**Schizosaccharomyces pombe css1, Inositol phosphosphingolipids phospholipase C [O74369]**

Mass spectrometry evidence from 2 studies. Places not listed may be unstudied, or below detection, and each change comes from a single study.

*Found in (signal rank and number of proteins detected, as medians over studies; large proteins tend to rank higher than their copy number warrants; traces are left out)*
* cultured cells — rank 1200 of 3600 (1 study)

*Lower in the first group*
* Schizosaccharomyces pombe whole-cell lysates; phosphate-free medium for 8 h vs before starvation: 1.4×
* Schizosaccharomyces pombe whole-cell lysates; phosphate-free medium for 12 h vs before starvation: 1.4×
* Schizosaccharomyces pombe whole-cell lysates; phosphate-free medium for 24 h vs before starvation: 1.4×